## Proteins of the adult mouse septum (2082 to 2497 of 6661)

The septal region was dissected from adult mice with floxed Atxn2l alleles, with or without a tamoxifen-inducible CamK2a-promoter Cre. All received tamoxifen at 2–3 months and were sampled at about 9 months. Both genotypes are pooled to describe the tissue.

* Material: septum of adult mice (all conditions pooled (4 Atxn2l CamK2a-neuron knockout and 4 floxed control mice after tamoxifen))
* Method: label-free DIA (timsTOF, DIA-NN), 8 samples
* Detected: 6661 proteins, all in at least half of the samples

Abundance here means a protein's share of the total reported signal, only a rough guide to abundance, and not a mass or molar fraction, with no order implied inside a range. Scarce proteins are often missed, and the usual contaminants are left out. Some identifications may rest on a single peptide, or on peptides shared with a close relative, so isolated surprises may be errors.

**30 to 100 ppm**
ABCE1; ABHD16A; ABI2; ACAD9; ACOT11; ACSF2; ACSL3; ACSL4; ACSS2; ACTG2; ACTN3; ACTR1B; ACYP1; ADCYAP1; ADGRB3; ADGRL3; ADO; AFDN; AFG1L.
AGPAT5; AGTPBP1; AIDA; AK2; AKAP2; AKR7A2; ALG5; ANK1; ANXA2; AP1S1; AP3S1; APLP2; ARAF; ARF6; ARFGEF2; ARHGAP23; ARHGAP32; ARHGAP39; ARHGAP5.
ARHGEF12; ARHGEF9; ARIH1; ARL8A; ARMC8; ASAP1; ATP2C1; ATPAF1; ATXN10; BAG5; BAG6; BCKDHB; BEGAIN; BOLA3; BORCS5; BSDC1; C11orf68; CA12; CACNA1E.
CACNB3; CACNG2; CALD1; CAMK1; CAMSAP1; CAMSAP2; CAMSAP3; CAT; CBX5; CCAR1; CCDC92; CCDC93; CEPT1; Cilia- and flagella-associated protein 418 (CFAP418) from Canis lupus; CHERP; CHID1; CHM; CHMP5; CHMP7.
CHN2; CHRM1; CLPTM1; CLVS1; CNOT9; COMT; COPG2; COPZ1; CPT2; CRAT; CRELD1; CRELD2; CRYZ; CSRP2; CUEDC2; CUL4A; CYB5R1; CYGB; DAG1.
DCAF7; DDX23; DHODH; DHRS1; DIAPH1; DKC1; DLGAP3; DLGAP4; DMXL1; DNAJA3; DNAJC8; DOC2A; DOCK3; DOCK7; DTX3; DYNLT1; ECPAS; EDC3; EDIL3.
EFR3B; EIF3F; EIF3M; EIF4G3; ELAVL3; ELMO1; ELMOD1; ENDOG; ENPP4; EPS15; ERGIC1; ERI3; ERO1A; ETHE1; EVL; EXOC3; FAIM; F1142 protein (Fam114a2) from Rhegmatorhina hoffmannsi; Family with sequence similarity 234 member A (fam234a) from Myripristis murdjan.
FAM3C; FAM91A1; FAM98A; FBXL17; FBXO22; FERMT3; FGA; FGB; FGFR1OP2; FLII; FN1; FN3KRP; FNTA; FSD1L; FTO; GABBR1; GABRG2; GATAD2B; GATD1.
GBE1; GFUS; GLS2; GLYR1; GMDS; GNS; GOLGA1; GOLGA7; GOLPH3; GPR158; GPR37L1; GRIA3; GRK2; GSPT1; GTPBP1; GUCY1A2; H1-4; HACD3; HCN2.
HDAC1; HDDC2; HECTD4; HIKESHI; HIP1R; HOMER3; HSCB; HSPG2; HTT; IDE; IGSF1; ILF2; ILK; ILKAP; INPP5F; IQSEC3; ISOC1; ITGA6; ITGAV.
KALRN; KATNAL1; KBTBD11; KCNQ2; KIAA1217 (KIAA1217) from Monodon monoceros; KIF5A; KIFBP; KTN1; LAMTOR1; LARP1; LARS1; LCP1; LIMCH1; LNPK; LSM7; LYRM4; LYRM9; MAEA; MAGI2.
MAP1S; MAP4K4; MARK4; MCFD2; MCRIP1; MECR; METAP1; MIA2; MIA3; MIPEP; MLEC; MLF2; MON2; MPP3; MRPL15; NAMPT; NANP; NANS; NCBP1.
NCKIPSD; NDEL1; NDUFB1; NEDD4L; NEDD8; NEK7; NHERF2; NHSL2; NIBAN2; NID2; NISCH; NIT1; NLGN3; NT5C2; NUP58; OS9; OSBP2; OSBPL8; OSGEP.
OSTF1; PAF1; PAM; PCDH10; PDK1; PDLIM5; PDP1; PEF1; PGBD5; PGRMC2; PHKB; PIK3C3; PIN4; PIP4P1; PIP4P2; PLCG1; PLCH1; PLCH2; PLCL2.
PLXNB2; PMPCA; PNN; POLR2E; PPFIA4; PPP1R12C; PPP1R13B; PPP2R2D; PRDX4; PRELP; PREX1; PRKRA; PRMT8; PSD; PSMD5; PTBP1; PTEN; PTGR2; PTN.
PTPN4; PTPRD; PTPRF; PYGL; RAB27B; RAB31; RAB39B; RAB3GAP2; RAB8A; RABGAP1L; RABGGTB; RAD21; RAE1; RALA; RALGAPA1; RANBP9; RASA3; RBBP4; RBBP9.
RCC2; RCN1; REEP2; REM2; REPS1; REXO2; RGS10; RNF13; RNPEP; RO60; RPRD1B; RPS6KA2; RPTOR; RRAS2; RTCA; RTF1; RUFY1; RUNDC3A; RWDD1.
SACS; SAG; SART3; SCCPDH; SCG3; SDHAF4; SDHD; SEC23IP; SERPINB6; SESTD1; SETD3; SF3A2; SF3A3; SF3B3; SH3BGRL2; SH3GL1; SH3KBP1; SHISA7; SLC12A6.
SLC24A2; SLC8A3; SMAD2; SNX3; SORCS3; SOSTDC1; SPON1; SPTB; SRC; SRP14; SRP9; SRPK2; SRRM2; SRSF10; SRSF4; STRBP; STXBP5; SUPT16H; SYN3.
SYVN1; TAFA2; TAOK2; TBCK; TECPR1; TESC; THNSL1; THYN1; TIAL1; TJP2; TMED4; TMEM11; Transmembrane protein 178B isoform X1 (TMEM178B) from Lepidothrix coronata; TMEM9B; TMSB4X; TOM1; TOP2B; TRA2B; TRAPPC3.
TRAPPC6B; TRAPPC9; TRMT5; TTBK1; TTC1; TTC39C; TTLL12; TUBAL3; TUSC3; TXNDC5; U2AF1; UBE2B; UBE2J1; UBFD1; UBL5; UBXN6; UPRT; VCPIP1; VIPAS39.
VPS41; VPS4A; VPS4B; VPS53; WBP11; WDFY1; WDR26; WDR5; WDR82; WFS1; YARS2; ZDHHC5; ZFYVE1; ZNF326; ZNF330; ZNRD2; ZZEF1.